PC 16:1_16:0

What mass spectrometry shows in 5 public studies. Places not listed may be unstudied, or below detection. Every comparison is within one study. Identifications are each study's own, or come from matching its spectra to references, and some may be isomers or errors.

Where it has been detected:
- U2OS cells (Homo sapiens) — 1 study
- heart (Mus musculus) — 1 study
- lung (Mus musculus) — 1 study
- lung (Mus musculus with Mycobacterium tuberculosis) — 1 study
- liver (Mus musculus) — 1 study
- CD8+ T cells (Mus musculus) — 1 study

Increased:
- VLCAD knockout vs wild type, both on high-fat diet and fasted [hearts of seven-month-old male mice on a high-fat diet, fasted 24 h]: 1.6× (n=10)
- ethanol binge (5 g/kg, 9 h) vs saline, fat-1 mice on a high-fat diet [liver of female fat-1 transgenic mice fed a high-fat diet]: 4.7× (n=7)
- 12 weeks after Mycobacterium tuberculosis infection vs uninfected [lung of adult female BALB/c mice]: 1.8× (n=5)

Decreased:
- G6pd knockout vs G6pd control [activated splenic naive CD8+ T cells from male C57BL/6J mice, cultured with anti-CD3, anti-CD28 and IL-2 for 24 h]: 7× (n=3)